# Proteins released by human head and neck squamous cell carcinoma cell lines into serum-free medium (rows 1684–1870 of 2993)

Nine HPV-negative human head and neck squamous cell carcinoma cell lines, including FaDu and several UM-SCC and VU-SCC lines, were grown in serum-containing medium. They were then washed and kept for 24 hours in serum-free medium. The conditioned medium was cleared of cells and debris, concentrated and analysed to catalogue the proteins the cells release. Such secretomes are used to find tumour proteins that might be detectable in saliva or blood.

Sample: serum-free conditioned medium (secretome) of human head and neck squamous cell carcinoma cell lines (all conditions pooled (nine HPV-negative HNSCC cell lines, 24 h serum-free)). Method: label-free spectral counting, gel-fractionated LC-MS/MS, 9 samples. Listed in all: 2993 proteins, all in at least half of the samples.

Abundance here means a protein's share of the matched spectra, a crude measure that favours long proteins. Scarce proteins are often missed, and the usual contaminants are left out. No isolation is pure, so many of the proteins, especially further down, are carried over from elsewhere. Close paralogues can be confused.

| gene | accession | name | amount (ppm) | usual location |
| --- | --- | --- | --- | --- |
| ELAC2 | Q9BQ52 | Zinc phosphodiesterase ELAC protein 2 | 71 | mitochondrion and nucleus |
| LSM12 | Q3MHD2 | Protein LSM12 | 71 | cytoplasm |
| HMGA2 | P52926 | High mobility group protein HMGI-C | 71 | nucleus |
| EIF1AD | Q8N9N8 | Probable RNA-binding protein EIF1AD | 70 | nucleus |
| FAF1 | Q9UNN5 | FAS-associated factor 1 | 70 | nucleus |
| EDIL3 | O43854 | EGF-like repeat and discoidin I-like domain-containing protein 3 | 70 | secreted |
| PAPOLA/PAPOLB/PAPOLG | P51003 | Poly(A) polymerase alpha | 70 | cytoplasm and nucleus |
| ACY1 | Q03154 | Aminoacylase-1 | 70 | cytoplasm |
| SYNE1 | Q8NF91 | Nesprin-1 | 70 | nucleus and cytoplasm |
| TIPRL | O75663 | TIP41-like protein | 70 | cytoplasm |
| UBE2D3 | P61077 | Ubiquitin-conjugating enzyme E2 D3 | 70 | cell membrane and endosome membrane |
| ACAT1 | P24752 | Acetyl-CoA acetyltransferase, mitochondrial | 70 | mitochondrion |
| NUDT2 | P50583 | Bis(5'-nucleosyl)-tetraphosphatase [asymmetrical] | 69 |  |
| ZC3H15 | Q8WU90 | Zinc finger CCCH domain-containing protein 15 | 69 | cytoplasm and nucleus |
| VPS4B/VPS4A/FIGNL1 | O75351 | Vacuolar protein sorting-associated protein 4B | 69 | late endosome membrane |
| MYH14 | Q7Z406 | Myosin-14 | 69 |  |
| CD59 | P13987 | CD59 glycoprotein | 69 | cell membrane and secreted |
| UBL5 | Q9BZL1 | Ubiquitin-like protein 5 | 69 | cytoplasm and nucleus |
| RPS23 | P62266 | Small ribosomal subunit protein uS12 | 69 | cytoplasm and cytosol |
| RPUSD2 | Q8IZ73 | Pseudouridylate synthase RPUSD2 | 69 |  |
| PPP4R2 | Q9NY27 | Serine/threonine-protein phosphatase 4 regulatory subunit 2 | 69 | cytoplasm and cytoskeleton |
| RBBP5 | Q15291 | Retinoblastoma-binding protein 5 | 69 | nucleus |
| IGF2 | P01344 | Insulin-like growth factor 2 | 69 | secreted |
| PPP1R7 | Q15435 | Protein phosphatase 1 regulatory subunit 7 | 69 | nucleus |
| AP1M2 | Q9Y6Q5 | AP-1 complex subunit mu-2 | 68 | Golgi and cytoplasmic vesicle |
| NFASC | O94856 | Neurofascin | 68 | cell membrane and cell junction |
| SYNE2 | Q8WXH0 | Nesprin-2 | 68 | nucleus and sarcoplasmic reticulum membrane |
| SDF2L1 | Q9HCN8 | Stromal cell-derived factor 2-like protein 1 | 68 | endoplasmic reticulum |
| RRM2/RRM2B | P31350 | Ribonucleoside-diphosphate reductase subunit M2 | 68 | cytoplasm and nucleus |
| UBE2Z | Q9H832 | Ubiquitin-conjugating enzyme E2 Z | 68 | cytoplasm and nucleus |
| COX5B | P10606 | Cytochrome c oxidase subunit 5B, mitochondrial | 68 | mitochondrion |
| PCID2 | Q5JVF3 | PCI domain-containing protein 2 | 68 | cytoplasm and nucleus |
| BIN1 | O00499 | Myc box-dependent-interacting protein 1 | 68 | nucleus and cytoplasm |
| ICAM1 | P05362 | Intercellular adhesion molecule 1 | 68 | membrane |
| HAGH | Q16775 | Hydroxyacylglutathione hydrolase, mitochondrial | 68 | mitochondrion and cytoplasm |
| NDRG1 | Q92597 | Protein NDRG1 | 68 | cytoplasm and cytosol |
| ETHE1 | O95571 | Persulfide dioxygenase ETHE1, mitochondrial | 67 | cytoplasm and nucleus |
| RPL7A | P62424 | Large ribosomal subunit protein eL8 | 67 | cytoplasm |
| UBE2O | Q9C0C9 | (E3-independent) E2 ubiquitin-conjugating enzyme | 67 | cytoplasm and nucleus |
| ESYT1 | Q9BSJ8 | Extended synaptotagmin-1 | 67 | endoplasmic reticulum and cell membrane |
| CROCC | Q5TZA2 | Rootletin | 67 | cytoplasm and cytoskeleton |
| AGFG1/AGFG2 | P52594 | Arf-GAP domain and FG repeat-containing protein 1 | 66 | nucleus and cytoplasmic vesicle |
| NUDCD3 | Q8IVD9 | NudC domain-containing protein 3 | 66 |  |
| TOLLIP | Q9H0E2 | Toll-interacting protein | 66 | cytoplasm and endosome |
| RSU1 | Q15404 | Ras suppressor protein 1 | 66 |  |
| H6PD | O95479 | GDH/6PGL endoplasmic bifunctional protein | 66 | endoplasmic reticulum |
| NUFIP2 | Q7Z417 | FMR1-interacting protein NUFIP2 | 66 | nucleus and cytoplasm |
| CTBP2 | P56545 | C-terminal-binding protein 2 | 66 | nucleus and synapse |
| LUZP1 | Q86V48 | Leucine zipper protein 1 | 66 | cytoplasm and cytoskeleton |
| SEPTIN10 | Q9P0V9 | Septin-10 | 65 | cytoplasm and cytoskeleton |
| RPL27A | P46776 | Large ribosomal subunit protein uL15 | 65 | cytoplasm |
| MYCBP | Q99417 | c-Myc-binding protein | 65 | cytoplasm and nucleus |
| BID | P55957 | BH3-interacting domain death agonist | 65 | cytoplasm and mitochondrion |
| UBL4A | P11441 | Ubiquitin-like protein 4A | 65 | cytoplasm and cytosol |
| CHMP5 | Q9NZZ3 | Charged multivesicular body protein 5 | 65 | cytoplasm and cytosol |
| GIPC1 | O14908 | PDZ domain-containing protein GIPC1 | 65 | cytoplasm and membrane |
| COPZ1 | P61923 | Coatomer subunit zeta-1 | 65 | cytoplasm and Golgi |
| SORT1 | Q99523 | Sortilin | 65 | Golgi and endosome membrane |
| NCBP2/NCBP2L | P52298 | Nuclear cap-binding protein subunit 2 | 64 | nucleus and cytoplasm |
| CADM4 | Q8NFZ8 | Cell adhesion molecule 4 | 64 | membrane |
| LSM4 | Q9Y4Z0 | U6 snRNA-associated Sm-like protein LSm4 | 64 | nucleus |
| LYPLA2 | O95372 | Acyl-protein thioesterase 2 | 64 | cytoplasm |
| FAM20C/FAM20A | Q8IXL6 | Extracellular serine/threonine protein kinase FAM20C | 64 | Golgi and secreted |
| LIPA | P38571 | Lysosomal acid lipase/cholesteryl ester hydrolase | 64 | lysosome |
| QTRT1 | Q9BXR0 | Queuine tRNA-ribosyltransferase catalytic subunit 1 | 64 | cytoplasm and mitochondrion |
| CRIP2 | P52943 | Cysteine-rich protein 2 | 64 |  |
| RPL10/RPL10L | P27635 | Large ribosomal subunit protein uL16 | 64 | cytoplasm |
| LANCL1 | O43813 | Glutathione S-transferase LANCL1 | 63 | cytoplasm and cell membrane |
| LARP1/LARP1B | Q6PKG0 | La-related protein 1 | 63 | cytoplasm and cytoplasmic granule |
| NUP93 | Q8N1F7 | Nuclear pore complex protein Nup93 | 63 | nucleus and nuclear pore complex |
| SEMA5A | Q13591 | Semaphorin-5A | 63 | membrane |
| GUK1 | Q16774 | Guanylate kinase | 63 | photoreceptor inner segment and cytoplasm |
| TENM2 | Q9NT68 | Teneurin-2 | 63 | cell membrane and presynaptic cell membrane |
| TMSB10 | P63313 | Thymosin beta-10 | 63 | cytoplasm and cytoskeleton |
| ITM2B | Q9Y287 | Integral membrane protein 2B | 63 | Golgi and cell membrane |
| ARF4 | P18085 | ADP-ribosylation factor 4 | 63 | Golgi and membrane |
| C1RL | Q9NZP8 | Complement C1r subcomponent-like protein | 63 | secreted |
| PSMG2 | Q969U7 | Proteasome assembly chaperone 2 | 63 | nucleus |
| TOMM70 | O94826 | Mitochondrial import receptor subunit TOM70 | 62 | mitochondrion |
| TIMM13 | Q9Y5L4 | Mitochondrial import inner membrane translocase subunit Tim13 | 62 | mitochondrion |
| OGT | O15294 | UDP-N-acetylglucosamine--peptide N-acetylglucosaminyltransferase 110 kDa subunit | 62 | nucleus and cytoplasm |
| TRMT1 | Q9NXH9 | tRNA (guanine(26)-N(2))-dimethyltransferase | 62 | mitochondrion and nucleus |
| VPS37B | Q9H9H4 | Vacuolar protein sorting-associated protein 37B | 62 | late endosome membrane |
| TTN | Q8WZ42 | Titin | 62 | cytoplasm and nucleus |
| SNRPG/SNRPGP15 | P62308 | Small nuclear ribonucleoprotein G | 62 | cytoplasm and cytosol |
| FN3KRP | Q9HA64 | Ketosamine-3-kinase | 62 |  |
| NIPSNAP3A/NIPSNAP3B | Q9UFN0 | Protein NipSnap homolog 3A | 62 | cytoplasm and cytosol |
| ALDH2 | P05091 | Aldehyde dehydrogenase, mitochondrial | 62 | mitochondrion |
| HGFAC | Q04756 | Hepatocyte growth factor activator serine protease | 62 | secreted |
| CDC42 | P60953 | Cell division control protein 42 homolog | 62 | cell membrane and cytoplasm |
| SF3B5 | Q9BWJ5 | Splicing factor 3B subunit 5 | 62 | nucleus |
| NUDCD2 | Q8WVJ2 | NudC domain-containing protein 2 | 62 | chromosome and centromere |
| UBXN1 | Q04323 | UBX domain-containing protein 1 | 62 | cytoplasm |
| OGFR | Q9NZT2 | Opioid growth factor receptor | 62 | cytoplasm and nucleus |
| EXOSC1 | Q9Y3B2 | Exosome complex component CSL4 | 61 | nucleus and nucleolus |
| DERA | Q9Y315 | Deoxyribose-phosphate aldolase | 61 | cytoplasm and cytoplasmic granule |
| REEP5 | Q00765 | Receptor expression-enhancing protein 5 | 61 | endoplasmic reticulum and sarcoplasmic reticulum membrane |
| ZFR | Q96KR1 | Zinc finger RNA-binding protein | 61 | nucleus and cytoplasm |
| ETFA | P13804 | Electron transfer flavoprotein subunit alpha, mitochondrial | 61 | mitochondrion |
| SNX5 | Q9Y5X3 | Sorting nexin-5 | 61 | endosome and early endosome |
| TAX1BP3 | O14907 | Tax1-binding protein 3 | 60 | cytoplasm and nucleus |
| DDX46 | Q7L014 | Probable ATP-dependent RNA helicase DDX46 | 60 | nucleus and cajal body |
| TWSG1 | Q9GZX9 | Twisted gastrulation protein homolog 1 | 60 | secreted |
| PPM1A | P35813 | Protein phosphatase 1A | 60 | nucleus and cytoplasm |
| CNPY3 | Q9BT09 | Protein canopy homolog 3 | 60 | endoplasmic reticulum |
| TPD52L1 | Q16890 | Tumor protein D53 | 60 |  |
| IFI35 | P80217 | Interferon-induced 35 kDa protein | 60 | cytoplasm and nucleus |
| PRPF40A | O75400 | Pre-mRNA-processing factor 40 homolog A | 60 | nucleus |
| YTHDF3/YTHDF1 | Q7Z739 | YTH domain-containing family protein 3 | 60 | cytoplasm and cytosol |
| TRMT112 | Q9UI30 | Multifunctional methyltransferase subunit TRM112-like protein | 60 | nucleus and nucleoplasm |
| KIF23 | Q02241 | Kinesin-like protein KIF23 | 60 | nucleus and cytoplasm |
| PPT2 | Q9UMR5 | Lysosomal thioesterase PPT2 | 59 | lysosome |
| VPS25 | Q9BRG1 | Vacuolar protein-sorting-associated protein 25 | 59 | cytoplasm and endosome membrane |
| PLCG1 | P19174 | 1-phosphatidylinositol 4,5-bisphosphate phosphodiesterase gamma-1 | 59 | cell projection and lamellipodium |
| SEPTIN8 | Q92599 | Septin-8 | 59 | cytoplasm and cytoskeleton |
| TGFB1 | P01137 | Transforming growth factor beta-1 proprotein | 59 | secreted and extracellular space |
| NPEPL1 | Q8NDH3 | Probable aminopeptidase NPEPL1 | 59 |  |
| SRP68 | Q9UHB9 | Signal recognition particle subunit SRP68 | 59 | cytoplasm and nucleus |
| PDGFA | P04085 | Platelet-derived growth factor subunit A | 59 | secreted |
| TRAPPC3 | O43617 | Trafficking protein particle complex subunit 3 | 59 | Golgi and endoplasmic reticulum |
| TIMP3 | P35625 | Metalloproteinase inhibitor 3 | 59 | secreted and extracellular space |
| PPP2R5D | Q14738 | Serine/threonine-protein phosphatase 2A 56 kDa regulatory subunit delta isoform | 59 | cytoplasm and nucleus |
| VASN | Q6EMK4 | Vasorin | 59 | membrane and secreted |
| LTBP4 | Q8N2S1 | Latent-transforming growth factor beta-binding protein 4 | 59 | secreted and extracellular space |
| GOSR1 | O95249 | Golgi SNAP receptor complex member 1 | 59 | Golgi |
| DNAJC17 | Q9NVM6 | DnaJ homolog subfamily C member 17 | 59 | cytoplasm and nucleus |
| MAPK14 | Q16539 | Mitogen-activated protein kinase 14 | 59 | cytoplasm and nucleus |
| QPCT | Q16769 | Glutaminyl-peptide cyclotransferase | 59 | secreted |
| COPS7A | Q9UBW8 | COP9 signalosome complex subunit 7a | 58 | cytoplasm and nucleus |
| RABGGTB | P53611 | Geranylgeranyl transferase type-2 subunit beta | 58 |  |
| MAN1A1 | P33908 | Mannosyl-oligosaccharide 1,2-alpha-mannosidase IA | 58 | Golgi |
| IGBP1 | P78318 | Immunoglobulin-binding protein 1 | 58 | cytoplasm |
| ILKAP | Q9H0C8 | Integrin-linked kinase-associated serine/threonine phosphatase 2C | 58 | cytoplasm |
| BCAR1 | P56945 | Breast cancer anti-estrogen resistance protein 1 | 58 | cell junction and focal adhesion |
| CHST3 | Q7LGC8 | Carbohydrate sulfotransferase 3 | 58 | Golgi |
| PPP4R3A/PPP4R3B | Q6IN85 | Serine/threonine-protein phosphatase 4 regulatory subunit 3A | 58 | cytoplasm and cytoskeleton |
| PSMD14 | O00487 | 26S proteasome non-ATPase regulatory subunit 14 | 58 |  |
| TIGAR | Q9NQ88 | Fructose-2,6-bisphosphatase TIGAR | 57 | cytoplasm and nucleus |
| NAGA | P17050 | Alpha-N-acetylgalactosaminidase | 57 | lysosome |
| TOR1AIP1 | Q5JTV8 | Torsin-1A-interacting protein 1 | 57 | nucleus |
| IVL | P07476 | Involucrin | 57 | cytoplasm |
| FAHD1 | Q6P587 | Oxaloacetate tautomerase FAHD1, mitochondrial | 57 | mitochondrion and cytoplasm |
| GET3 | O43681 | ATPase GET3 | 57 | cytoplasm and endoplasmic reticulum |
| PPIL4 | Q8WUA2 | Peptidyl-prolyl cis-trans isomerase-like 4 | 57 | nucleus |
| PPP4R1 | Q8TF05 | Serine/threonine-protein phosphatase 4 regulatory subunit 1 | 57 |  |
| CLEC3B | P05452 | Tetranectin | 57 | secreted |
| FXR1 | P51114 | RNA-binding protein FXR1 | 57 | cytoplasm and cytoplasmic ribonucleoprotein granule |
| DDX19A/DDX19B | Q9NUU7 | ATP-dependent RNA helicase DDX19A | 57 | cytoplasm and nucleus |
| SCFD1 | Q8WVM8 | Sec1 family domain-containing protein 1 | 57 | cytoplasm and endoplasmic reticulum |
| CSTF3 | Q12996 | Cleavage stimulation factor subunit 3 | 56 | nucleus |
| AP2M1 | Q96CW1 | AP-2 complex subunit mu | 56 | cell membrane and membrane |
| MCMBP | Q9BTE3 | Mini-chromosome maintenance complex-binding protein | 56 | nucleus |
| ADAM17 | P78536 | Disintegrin and metalloproteinase domain-containing protein 17 | 56 | cell membrane |
| U2AF1 | Q01081 | Splicing factor U2AF 35 kDa subunit | 56 | nucleus |
| SF3B6 | Q9Y3B4 | Splicing factor 3B subunit 6 | 56 | nucleus |
| LUM | P51884 | Lumican | 56 | secreted and extracellular space |
| ZPR1 | O75312 | Zinc finger protein ZPR1 | 56 | nucleus and nucleolus |
| TK1 | P04183 | Thymidine kinase, cytosolic | 56 | cytoplasm |
| FAHD2A/FAHD2B | Q96GK7 | Oxaloacetate tautomerase FAHD2A, mitochondrial | 56 | mitochondrion |
| S100A8 | P05109 | Protein S100-A8 | 56 | secreted and cytoplasm |
| WDR44 | Q5JSH3 | WD repeat-containing protein 44 | 56 | cytoplasm and cytosol |
| MIX23 | Q4VC31 | Protein MIX23 | 56 |  |
| SKIC8 | Q9GZS3 | Superkiller complex protein 8 | 56 | nucleus and cytoplasm |
| GALNT1/GALNT13 | Q10472 | Polypeptide N-acetylgalactosaminyltransferase 1 | 56 | Golgi and secreted |
| USP47 | Q96K76 | Ubiquitin carboxyl-terminal hydrolase 47 | 56 | cytoplasm |
| UFM1 | P61960 | Ubiquitin-fold modifier 1 | 56 | nucleus and cytoplasm |
| SRXN1 | Q9BYN0 | Sulfiredoxin-1 | 56 | cytoplasm |
| ATP5F1B | P06576 | ATP synthase F(1) complex subunit beta, mitochondrial | 56 | mitochondrion |
| COX6B1 | P14854 | Cytochrome c oxidase subunit 6B1 | 55 | mitochondrion |
| TRNT1 | Q96Q11 | CCA tRNA nucleotidyltransferase 1, mitochondrial | 55 | mitochondrion and cytoplasm |
| CASK | O14936 | Peripheral plasma membrane protein CASK | 55 | nucleus and cytoplasm |
| SLC1A5 | Q15758 | Neutral amino acid transporter B(0) | 55 | cell membrane and melanosome |
| PPCS | Q9HAB8 | Phosphopantothenate--cysteine ligase | 55 |  |
| TUBA4A | P68366 | Tubulin alpha-4A chain | 55 | cytoplasm and cytoskeleton |
| DFFA | O00273 | DNA fragmentation factor subunit alpha | 55 | cytoplasm |
| WNK1/WNK2 | Q9H4A3 | Serine/threonine-protein kinase WNK1 | 55 | cytoplasm and nucleus |
| USP8 | P40818 | Ubiquitin carboxyl-terminal hydrolase 8 | 55 | cytoplasm and nucleus |
| GINS1 | Q14691 | DNA replication complex GINS protein PSF1 | 55 | nucleus and chromosome |
| PPP1R8 | Q12972 | Nuclear inhibitor of protein phosphatase 1 | 55 | nucleus and cytoplasm |
| SPAG7 | O75391 | Sperm-associated antigen 7 | 55 | nucleus |
| RELA | Q04206 | Transcription factor p65 | 54 | nucleus and cytoplasm |
| GPKOW | Q92917 | G-patch domain and KOW motifs-containing protein | 54 | nucleus |
| EPB41L2 | O43491 | Band 4.1-like protein 2 | 54 | cytoplasm and cytoskeleton |
| HEXIM1 | O94992 | Protein HEXIM1 | 54 | nucleus and cytoplasm |
| PARVA/PARVB | Q9NVD7 | Alpha-parvin | 54 | cell junction and focal adhesion |
| TUBB3 | Q13509 | Tubulin beta-3 chain | 54 | cytoplasm and cytoskeleton |
| CKB | P12277 | Creatine kinase B-type | 54 | cytoplasm and cytosol |